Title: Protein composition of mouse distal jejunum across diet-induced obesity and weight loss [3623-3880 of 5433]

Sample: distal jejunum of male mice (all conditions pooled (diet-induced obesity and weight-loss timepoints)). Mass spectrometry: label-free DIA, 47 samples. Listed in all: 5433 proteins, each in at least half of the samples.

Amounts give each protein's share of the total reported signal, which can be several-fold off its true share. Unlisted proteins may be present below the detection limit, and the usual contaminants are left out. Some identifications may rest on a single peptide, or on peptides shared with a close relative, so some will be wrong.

3623. Sh2d4a, SH2 domain-containing protein 4A: 10 ppm, found in 40 of 47
3624. Sil1, Nucleotide exchange factor SIL1: 10 ppm, found in 43 of 47
3625. Pnpla2, Patatin-like phospholipase domain-containing protein 2: 10 ppm, found in 43 of 47
3626. Syt2, Synaptotagmin-2: 10 ppm, found in 45 of 47
3627. Vps26c, Vacuolar protein sorting-associated protein 26C: 10 ppm, found in 42 of 47
3628. Padi2, Protein-arginine deiminase type-2: 10 ppm
3629. Tbcd, Tubulin-specific chaperone D: 10 ppm, found in 42 of 47
3630. Dock8, Dedicator of cytokinesis protein 8: 10 ppm, found in 46 of 47
3631. Erp27, Endoplasmic reticulum resident protein 27: 10 ppm, found in 42 of 47
3632. Fbxo2, F-box only protein 2: 10 ppm, found in 34 of 47
3633. Nup214, Nuclear pore complex protein Nup214: 10 ppm, found in 44 of 47
3634. Stard7, StAR-related lipid transfer protein 7, mitochondrial: 10 ppm, found in 34 of 47
3635. Uqcrh, Cytochrome b-c1 complex subunit 6, mitochondrial: 10 ppm, found in 30 of 47
3636. Obp1a, Odorant-binding protein 1a: 10 ppm, found in 36 of 47
3637. Nhp2, H/ACA ribonucleoprotein complex subunit 2: 9.9 ppm, found in 45 of 47
3638. Lpcat2, Lysophosphatidylcholine acyltransferase 2: 9.9 ppm, found in 39 of 47
3639. Cars1, Cysteine--tRNA ligase, cytoplasmic: 9.9 ppm, found in 39 of 47
3640. Inpp1, Inositol polyphosphate 1-phosphatase: 9.9 ppm, found in 43 of 47
3641. Exosc9, Exosome complex component RRP45: 9.9 ppm, found in 32 of 47
3642. Asb11, Ankyrin repeat and SOCS box protein 11: 9.9 ppm, found in 41 of 47
3643. Cox15, Heme A synthase COX15: 9.9 ppm, found in 39 of 47
3644. Ipo4, Importin-4: 9.9 ppm, found in 37 of 47
3645. Mcm7, DNA replication licensing factor MCM7: 9.9 ppm, found in 36 of 47
3646. Tmem176b, Transmembrane protein 176B: 9.9 ppm, found in 45 of 47
3647. Ube2m, NEDD8-conjugating enzyme Ubc12: 9.9 ppm, found in 39 of 47
3648. Tns3, Tensin-3: 9.9 ppm, found in 29 of 47
3649. Sp100, Nuclear autoantigen Sp-100: 9.8 ppm, found in 27 of 47
3650. Tex9, Testis-expressed protein 9: 9.8 ppm, found in 25 of 47
3651. Fam136a, Protein FAM136A: 9.8 ppm, found in 24 of 47
3652. Parp2, Poly [ADP-ribose] polymerase 2: 9.8 ppm, found in 41 of 47
3653. Map3k20, Mitogen-activated protein kinase kinase kinase 20: 9.8 ppm, found in 46 of 47
3654. Ntaq1, Protein N-terminal glutamine amidohydrolase: 9.8 ppm, found in 42 of 47
3655. Naip2, Baculoviral IAP repeat-containing protein 1b: 9.8 ppm, found in 42 of 47
3656. Hbs1l, HBS1-like protein: 9.8 ppm
3657. Farsb, Phenylalanine--tRNA ligase beta subunit: 9.8 ppm, found in 46 of 47
3658. Pex1, Peroxisomal ATPase PEX1: 9.8 ppm
3659. Cdk11b, Cyclin-dependent kinase 11B: 9.8 ppm, found in 25 of 47
3660. Itpr1, Inositol 1,4,5-trisphosphate-gated calcium channel ITPR1: 9.8 ppm, found in 46 of 47
3661. Septin4, Septin-4: 9.8 ppm, found in 40 of 47
3662. Lrig1, Leucine-rich repeats and immunoglobulin-like domains protein 1: 9.8 ppm, found in 46 of 47
3663. Bop1, Ribosome biogenesis protein BOP1: 9.8 ppm, found in 45 of 47
3664. Skt, Sickle tail protein: 9.7 ppm, found in 46 of 47
3665. Pdk1, [Pyruvate dehydrogenase (acetyl-transferring)] kinase isozyme 1, mitochondrial: 9.7 ppm, found in 33 of 47
3666. Trappc1, Trafficking protein particle complex subunit 1: 9.7 ppm, found in 41 of 47
3667. Clip1, CAP-Gly domain-containing linker protein 1: 9.7 ppm, found in 37 of 47
3668. Zdhhc21, Palmitoyltransferase ZDHHC21: 9.7 ppm, found in 40 of 47
3669. Cftr, Cystic fibrosis transmembrane conductance regulator: 9.7 ppm
3670. Ksr1, Kinase suppressor of Ras 1: 9.7 ppm, found in 44 of 47
3671. Mcpt4, Mast cell protease 4: 9.7 ppm, found in 42 of 47
3672. Ralgapb, Ral GTPase-activating protein subunit beta: 9.7 ppm, found in 44 of 47
3673. Snapin, SNARE-associated protein Snapin: 9.7 ppm, found in 37 of 47
3674. Lcorl, Ligand-dependent nuclear receptor corepressor-like protein: 9.7 ppm, found in 46 of 47
3675. Niban1, Protein Niban 1: 9.7 ppm, found in 46 of 47
3676. Tm9sf1, Transmembrane 9 superfamily member 1: 9.7 ppm, found in 29 of 47
3677. Pdgfrb, Platelet-derived growth factor receptor beta: 9.7 ppm
3678. Mfsd5, Molybdate-anion transporter: 9.6 ppm
3679. Gmfb, Glia maturation factor beta: 9.6 ppm, found in 35 of 47
3680. Glipr2, Golgi-associated plant pathogenesis-related protein 1: 9.6 ppm, found in 41 of 47
3681. Exosc3, Exosome complex component RRP40: 9.6 ppm, found in 35 of 47
3682. Psmc1, 26S proteasome regulatory subunit 4: 9.6 ppm, found in 38 of 47
3683. Nmt2, Glycylpeptide N-tetradecanoyltransferase 2: 9.6 ppm, found in 36 of 47
3684. Ddx56, Probable ATP-dependent RNA helicase DDX56: 9.6 ppm, found in 37 of 47
3685. P4ha1, Prolyl 4-hydroxylase subunit alpha-1: 9.6 ppm, found in 34 of 47
3686. Ppp1r12a, Protein phosphatase 1 regulatory subunit 12A: 9.6 ppm, found in 36 of 47
3687. Cdk5, Cyclin-dependent kinase 5: 9.6 ppm, found in 46 of 47
3688. Cwf19l1, CWF19-like protein 1: 9.6 ppm, found in 40 of 47
3689. Anapc4, Anaphase-promoting complex subunit 4: 9.6 ppm, found in 43 of 47
3690. Txndc12, Thioredoxin domain-containing protein 12: 9.6 ppm, found in 36 of 47
3691. Dock1, Dedicator of cytokinesis protein 1: 9.6 ppm, found in 40 of 47
3692. Amy1, Alpha-amylase 1: 9.6 ppm, found in 39 of 47
3693. Dock7, Dedicator of cytokinesis protein 7: 9.6 ppm, found in 45 of 47
3694. Ube2r2, Ubiquitin-conjugating enzyme E2 R2: 9.6 ppm, found in 25 of 47
3695. Eefsec, Selenocysteine-specific elongation factor: 9.6 ppm, found in 46 of 47
3696. Nt5c1b, Cytosolic 5'-nucleotidase 1B: 9.6 ppm, found in 42 of 47
3697. S100a8, Protein S100-A8: 9.6 ppm, found in 46 of 47
3698. Abr, Active breakpoint cluster region-related protein: 9.6 ppm, found in 40 of 47
3699. Slc2a3, Solute carrier family 2, facilitated glucose transporter member 3: 9.6 ppm, found in 36 of 47
3700. Mmp10, Stromelysin-2: 9.6 ppm, found in 46 of 47
3701. Polr2j, DNA-directed RNA polymerase II subunit RPB11: 9.5 ppm, found in 40 of 47
3702. Mrpl58, Large ribosomal subunit protein mL62: 9.5 ppm, found in 26 of 47
3703. Hpf1, Histone PARylation factor 1: 9.5 ppm, found in 38 of 47
3704. Golt1b, Vesicle transport protein GOT1B: 9.5 ppm, found in 45 of 47
3705. Ddx47, Probable ATP-dependent RNA helicase DDX47: 9.5 ppm, found in 40 of 47
3706. Nde1, Nuclear distribution protein nudE homolog 1: 9.5 ppm, found in 43 of 47
3707. Clu, Clusterin: 9.5 ppm
3708. Cpn1, Carboxypeptidase N catalytic chain: 9.5 ppm
3709. Pbk, Lymphokine-activated killer T-cell-originated protein kinase: 9.5 ppm, found in 37 of 47
3710. Trmt6, tRNA (adenine(58)-N(1))-methyltransferase non-catalytic subunit TRM6: 9.5 ppm, found in 42 of 47
3711. Sumf1, Formylglycine-generating enzyme: 9.5 ppm, found in 41 of 47
3712. Cul2, Cullin-2: 9.4 ppm, found in 39 of 47
3713. Rras2, Ras-related protein R-Ras2: 9.4 ppm
3714. Ascc3, Activating signal cointegrator 1 complex subunit 3: 9.4 ppm, found in 44 of 47
3715. Qsox2, Sulfhydryl oxidase 2: 9.4 ppm, found in 43 of 47
3716. Dazap1, DAZ-associated protein 1: 9.4 ppm, found in 43 of 47
3717. Gnai1, Guanine nucleotide-binding protein G(i) subunit alpha-1: 9.4 ppm, found in 29 of 47
3718. Tns2, Tensin-2: 9.4 ppm, found in 44 of 47
3719. Sgta, Small glutamine-rich tetratricopeptide repeat-containing protein alpha: 9.4 ppm, found in 46 of 47
3720. Ldaf1, Lipid droplet assembly factor 1: 9.4 ppm, found in 30 of 47
3721. Top3b, DNA topoisomerase 3-beta-1: 9.4 ppm, found in 39 of 47
3722. Q8C5C9, TPA-induced transmembrane protein homolog: 9.4 ppm
3723. Vav2, Guanine nucleotide exchange factor VAV2: 9.4 ppm
3724. Rc3h1, Roquin-1: 9.4 ppm, found in 43 of 47
3725. Dpysl5, Dihydropyrimidinase-related protein 5: 9.4 ppm, found in 43 of 47
3726. Arg1, Arginase-1: 9.4 ppm, found in 46 of 47
3727. Arl6ip5, PRA1 family protein 3: 9.4 ppm, found in 28 of 47
3728. Pcmt1, Protein-L-isoaspartate(D-aspartate) O-methyltransferase: 9.4 ppm, found in 36 of 47
3729. St7, Suppressor of tumorigenicity 7 protein: 9.3 ppm, found in 41 of 47
3730. Paics, Bifunctional phosphoribosylaminoimidazole carboxylase/phosphoribosylaminoimidazole succinocarboxamide synthetase: 9.3 ppm, found in 35 of 47
3731. Ecpas, Proteasome adapter and scaffold protein ECM29: 9.3 ppm, found in 46 of 47
3732. Q8BGC1, UPF0489 protein C5orf22 homolog: 9.3 ppm, found in 46 of 47
3733. Stx16, Syntaxin-16: 9.3 ppm, found in 39 of 47
3734. Rragd, Ras-related GTP-binding protein D: 9.3 ppm, found in 40 of 47
3735. Nop56, Nucleolar protein 56: 9.3 ppm, found in 42 of 47
3736. Ifi27l2b, Interferon alpha-inducible protein 27-like protein 2B: 9.3 ppm, found in 46 of 47
3737. Ak1, Adenylate kinase isoenzyme 1: 9.3 ppm, found in 31 of 47
3738. Hspa12b, Heat shock 70 kDa protein 12B: 9.3 ppm, found in 41 of 47
3739. Tek, Angiopoietin-1 receptor: 9.3 ppm
3740. Dynlt1, Dynein light chain Tctex-type 1: 9.3 ppm, found in 46 of 47
3741. Ror1, Inactive tyrosine-protein kinase transmembrane receptor ROR1: 9.3 ppm, found in 41 of 47
3742. Matn2, Matrilin-2: 9.3 ppm, found in 46 of 47
3743. Lsm12, Protein LSM12: 9.3 ppm, found in 37 of 47
3744. Mtor, Serine/threonine-protein kinase mTOR: 9.3 ppm, found in 45 of 47
3745. Pank4, 4'-phosphopantetheine phosphatase: 9.3 ppm, found in 46 of 47
3746. Slc52a3, Solute carrier family 52, riboflavin transporter, member 3: 9.3 ppm, found in 39 of 47
3747. Tle1/Tle4, Transducin-like enhancer protein 1: 9.3 ppm, found in 36 of 47
3748. Kbtbd11, Kelch repeat and BTB domain-containing protein 11: 9.3 ppm, found in 35 of 47
3749. Mad1l1, Mitotic spindle assembly checkpoint protein MAD1: 9.2 ppm, found in 26 of 47
3750. Fastkd2, FAST kinase domain-containing protein 2, mitochondrial: 9.2 ppm, found in 45 of 47
3751. Terf2ip, Telomeric repeat-binding factor 2-interacting protein 1: 9.2 ppm
3752. Papola, Poly(A) polymerase alpha: 9.2 ppm, found in 44 of 47
3753. Snx27, Sorting nexin-27: 9.2 ppm, found in 38 of 47
3754. Tmem70, Transmembrane protein 70, mitochondrial: 9.2 ppm, found in 35 of 47
3755. Pak2, Serine/threonine-protein kinase PAK 2: 9.2 ppm, found in 43 of 47
3756. H2-T23, H-2 class I histocompatibility antigen, D-37 alpha chain: 9.2 ppm, found in 42 of 47
3757. Obp2a, Odorant-binding protein 2a: 9.2 ppm, found in 34 of 47
3758. H1-2, Histone H1.2: 9.2 ppm, found in 32 of 47
3759. Plcl2, Inactive phospholipase C-like protein 2: 9.2 ppm, found in 41 of 47
3760. Fbxo7, F-box only protein 7: 9.2 ppm, found in 33 of 47
3761. Get3, ATPase GET3: 9.2 ppm, found in 34 of 47
3762. Pi4k2a, Phosphatidylinositol 4-kinase type 2-alpha: 9.2 ppm, found in 45 of 47
3763. Vps53, Vacuolar protein sorting-associated protein 53 homolog: 9.2 ppm, found in 40 of 47
3764. Dnajb5, DnaJ homolog subfamily B member 5: 9.2 ppm, found in 24 of 47
3765. Dpy19l4, Probable C-mannosyltransferase DPY19L4: 9.2 ppm, found in 32 of 47
3766. Hectd1, E3 ubiquitin-protein ligase HECTD1: 9.2 ppm, found in 43 of 47
3767. Plxna4, Plexin-A4: 9.2 ppm, found in 43 of 47
3768. Dnajb6, DnaJ homolog subfamily B member 6: 9.2 ppm, found in 37 of 47
3769. Rab43, Ras-related protein Rab-43: 9.1 ppm, found in 38 of 47
3770. Golga7, Golgin subfamily A member 7: 9.1 ppm, found in 39 of 47
3771. Syne1, Nesprin-1: 9.1 ppm, found in 42 of 47
3772. Ears2, Nondiscriminating glutamyl-tRNA synthetase EARS2, mitochondrial: 9.1 ppm, found in 35 of 47
3773. Ano9, Anoctamin-9: 9.1 ppm, found in 44 of 47
3774. Rfc5, Replication factor C subunit 5: 9.1 ppm, found in 43 of 47
3775. Tacc2, Transforming acidic coiled-coil-containing protein 2: 9.1 ppm, found in 42 of 47
3776. Ube2v2, Ubiquitin-conjugating enzyme E2 variant 2: 9.1 ppm, found in 38 of 47
3777. Hspa14, Heat shock 70 kDa protein 14: 9.1 ppm, found in 46 of 47
3778. Arl2, ADP-ribosylation factor-like protein 2: 9.1 ppm, found in 34 of 47
3779. Ctsf, Cathepsin F: 9.1 ppm, found in 35 of 47
3780. Vps18, Vacuolar protein sorting-associated protein 18 homolog: 9 ppm, found in 39 of 47
3781. Nfu1, NFU1 iron-sulfur cluster scaffold homolog, mitochondrial: 9 ppm, found in 26 of 47
3782. Nxf1, Nuclear RNA export factor 1: 9 ppm, found in 38 of 47
3783. Vps11, Vacuolar protein sorting-associated protein 11 homolog: 9 ppm, found in 44 of 47
3784. Adss2, Adenylosuccinate synthetase isozyme 2: 9 ppm, found in 45 of 47
3785. Bnip2, BCL2/adenovirus E1B 19 kDa protein-interacting protein 2: 9 ppm, found in 46 of 47
3786. Dpp6, A-type potassium channel modulatory protein DPP6: 9 ppm, found in 46 of 47
3787. Emc7, Endoplasmic reticulum membrane protein complex subunit 7: 9 ppm, found in 27 of 47
3788. Exosc7, Exosome complex exonuclease RRP42: 9 ppm, found in 32 of 47
3789. Aifm2, Ferroptosis suppressor protein 1: 9 ppm, found in 43 of 47
3790. Prkci, Protein kinase C iota type: 9 ppm, found in 32 of 47
3791. Irf3, Interferon regulatory factor 3: 9 ppm, found in 32 of 47
3792. Anapc2, Anaphase-promoting complex subunit 2: 8.9 ppm, found in 45 of 47
3793. Cdh11, Cadherin-11: 8.9 ppm, found in 38 of 47
3794. Aqr, RNA helicase aquarius: 8.9 ppm
3795. Nudt1, Oxidized purine nucleoside triphosphate hydrolase: 8.9 ppm, found in 43 of 47
3796. Naa25, N-alpha-acetyltransferase 25, NatB auxiliary subunit: 8.9 ppm, found in 41 of 47
3797. Dtx3l, E3 ubiquitin-protein ligase DTX3L: 8.9 ppm, found in 35 of 47
3798. Igsf9, Protein turtle homolog A: 8.9 ppm
3799. Ggt7, Glutathione hydrolase 7: 8.9 ppm, found in 43 of 47
3800. Pck1, Phosphoenolpyruvate carboxykinase, cytosolic [GTP]: 8.9 ppm, found in 46 of 47
3801. Ndrg2, Protein NDRG2: 8.9 ppm, found in 41 of 47
3802. Gstt1, Glutathione S-transferase theta-1: 8.9 ppm, found in 43 of 47
3803. Dsg3, Desmoglein-3: 8.9 ppm, found in 37 of 47
3804. Tbc1d1, TBC1 domain family member 1: 8.9 ppm, found in 45 of 47
3805. Fmod, Fibromodulin: 8.9 ppm, found in 44 of 47
3806. Idua, Alpha-L-iduronidase: 8.9 ppm
3807. Fn3krp, Ketosamine-3-kinase: 8.9 ppm, found in 39 of 47
3808. Ubqln4, Ubiquilin-4: 8.9 ppm
3809. Hebp2, Heme-binding protein 2: 8.9 ppm, found in 45 of 47
3810. Tor1a, Torsin-1A: 8.9 ppm, found in 44 of 47
3811. Serpina10, Protein Z-dependent protease inhibitor: 8.9 ppm, found in 44 of 47
3812. Slc12a4, Solute carrier family 12 member 4: 8.9 ppm
3813. Thbd, Thrombomodulin: 8.8 ppm, found in 31 of 47
3814. Klhdc10, Kelch domain-containing protein 10: 8.8 ppm, found in 33 of 47
3815. Nle1, Notchless protein homolog 1: 8.8 ppm, found in 41 of 47
3816. Dusp3, Dual specificity protein phosphatase 3: 8.8 ppm, found in 34 of 47
3817. Atp9b, Probable phospholipid-transporting ATPase IIB: 8.8 ppm, found in 44 of 47
3818. Hyal2, Hyaluronidase-2: 8.8 ppm, found in 45 of 47
3819. Daglb, Diacylglycerol lipase-beta: 8.8 ppm
3820. Ryr1, Ryanodine receptor 1: 8.8 ppm, found in 26 of 47
3821. A1cf, APOBEC1 complementation factor: 8.8 ppm, found in 31 of 47
3822. Arl5a, ADP-ribosylation factor-like protein 5A: 8.8 ppm, found in 36 of 47
3823. Farp1, FERM, ARHGEF and pleckstrin domain-containing protein 1: 8.8 ppm
3824. Mtx1, Metaxin-1: 8.7 ppm
3825. Tmem87a, Transmembrane protein 87A: 8.7 ppm, found in 42 of 47
3826. Ptk6, Protein-tyrosine kinase 6: 8.7 ppm, found in 45 of 47
3827. Rhpn2, Rhophilin-2: 8.7 ppm, found in 43 of 47
3828. Trpv2, Transient receptor potential cation channel subfamily V member 2: 8.7 ppm, found in 45 of 47
3829. Lims2, LIM and senescent cell antigen-like-containing domain protein 2: 8.7 ppm, found in 38 of 47
3830. Osbpl8, Oxysterol-binding protein-related protein 8: 8.7 ppm, found in 41 of 47
3831. Atg2b, Autophagy-related protein 2 homolog B: 8.7 ppm, found in 44 of 47
3832. Bag5, BAG family molecular chaperone regulator 5: 8.7 ppm, found in 31 of 47
3833. Dnajc7, DnaJ homolog subfamily C member 7: 8.7 ppm, found in 32 of 47
3834. Metap1d, Methionine aminopeptidase 1D, mitochondrial: 8.7 ppm, found in 40 of 47
3835. Rpp40, Ribonuclease P protein subunit p40: 8.7 ppm, found in 35 of 47
3836. Pds5a, Sister chromatid cohesion protein PDS5 homolog A: 8.7 ppm, found in 44 of 47
3837. Srrm1, Serine/arginine repetitive matrix protein 1: 8.7 ppm, found in 34 of 47
3838. Abca3, Phospholipid-transporting ATPase ABCA3: 8.7 ppm, found in 43 of 47
3839. Ascc2, Activating signal cointegrator 1 complex subunit 2: 8.7 ppm, found in 38 of 47
3840. Plscr2, Phospholipid scramblase 2: 8.7 ppm, found in 37 of 47
3841. Lipe, Hormone-sensitive lipase: 8.6 ppm, found in 44 of 47
3842. Tmem161b, Transmembrane protein 161B: 8.6 ppm, found in 43 of 47
3843. Gucy1b1, Guanylate cyclase soluble subunit beta-1: 8.6 ppm, found in 46 of 47
3844. Pdcd4, Programmed cell death protein 4: 8.6 ppm, found in 30 of 47
3845. Bysl, Bystin: 8.6 ppm
3846. Hhatl, Protein-cysteine N-palmitoyltransferase HHAT-like protein: 8.6 ppm, found in 43 of 47
3847. Rrm1, Ribonucleoside-diphosphate reductase large subunit: 8.6 ppm, found in 42 of 47
3848. Slc17a5, Sialin: 8.6 ppm, found in 40 of 47
3849. Unc119b, Protein unc-119 homolog B: 8.6 ppm, found in 25 of 47
3850. Fdx1, Adrenodoxin, mitochondrial: 8.6 ppm, found in 28 of 47
3851. Mrto4, mRNA turnover protein 4 homolog: 8.6 ppm, found in 31 of 47
3852. Hint2, Adenosine 5'-monophosphoramidase HINT2: 8.6 ppm, found in 42 of 47
3853. Ccnk, Cyclin-K: 8.6 ppm, found in 41 of 47
3854. Csnk1g3, Casein kinase I isoform gamma-3: 8.6 ppm, found in 45 of 47
3855. Coq5, 2-methoxy-6-polyprenyl-1,4-benzoquinol methylase, mitochondrial: 8.6 ppm, found in 30 of 47
3856. Ccl9, C-C motif chemokine 9: 8.6 ppm, found in 42 of 47
3857. Ptk2b, Protein-tyrosine kinase 2-beta: 8.6 ppm, found in 36 of 47
3858. Thoc2, THO complex subunit 2: 8.5 ppm, found in 40 of 47
3859. Akr7a2, Aflatoxin B1 aldehyde reductase member 2: 8.5 ppm, found in 43 of 47
3860. Ypel5, Protein yippee-like 5: 8.5 ppm, found in 45 of 47
3861. Kif15, Kinesin-like protein KIF15: 8.5 ppm, found in 43 of 47
3862. Tyw5, tRNA wybutosine-synthesizing protein 5: 8.5 ppm, found in 41 of 47
3863. Fam98a, Protein FAM98A: 8.5 ppm, found in 35 of 47
3864. Igf1r, Insulin-like growth factor 1 receptor: 8.5 ppm, found in 46 of 47
3865. Mmp2, 72 kDa type IV collagenase: 8.5 ppm, found in 40 of 47
3866. Unc13b, Protein unc-13 homolog B: 8.5 ppm, found in 43 of 47
3867. Adprm, Manganese-dependent ADP-ribose/CDP-alcohol diphosphatase: 8.5 ppm
3868. Tgoln1, Trans-Golgi network integral membrane protein 1: 8.5 ppm, found in 42 of 47
3869. Ndc1, Nucleoporin NDC1: 8.5 ppm
3870. Ppm1a, Protein phosphatase 1A: 8.5 ppm, found in 42 of 47
3871. Ganc, Neutral alpha-glucosidase C: 8.5 ppm, found in 41 of 47
3872. Ap5m1, AP-5 complex subunit mu-1: 8.5 ppm, found in 42 of 47
3873. Tradd, Tumor necrosis factor receptor type 1-associated DEATH domain protein: 8.5 ppm, found in 31 of 47
3874. Mapda, N6-Methyl-AMP deaminase: 8.5 ppm, found in 44 of 47
3875. Wdr18, WD repeat-containing protein 18: 8.5 ppm, found in 42 of 47
3876. Dab1, Disabled homolog 1: 8.5 ppm, found in 44 of 47
3877. Robo2, Roundabout homolog 2: 8.5 ppm, found in 46 of 47
3878. Eif2d, Eukaryotic translation initiation factor 2D: 8.4 ppm, found in 40 of 47
3879. Dpm1, Dolichol-phosphate mannosyltransferase subunit 1: 8.4 ppm, found in 45 of 47
3880. Enpp6, Glycerophosphocholine cholinephosphodiesterase ENPP6: 8.4 ppm, found in 46 of 47